Cytochrome c oxidase subunit 1 (MT-CO1), Gallus gallus

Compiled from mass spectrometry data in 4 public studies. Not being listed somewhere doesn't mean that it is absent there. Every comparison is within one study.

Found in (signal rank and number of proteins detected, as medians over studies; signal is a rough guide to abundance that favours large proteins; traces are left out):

  DT40 cells [rank 1300 of 4100 (1 study)]
  liver [rank 2400 of 5300 (1 study)]
  brain [rank 3000 of 6300 (1 study)]

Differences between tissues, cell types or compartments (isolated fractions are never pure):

  migrasomes (trypsin) vs cell body, in Gallus gallus embryo cells: 1.7× higher (n=2)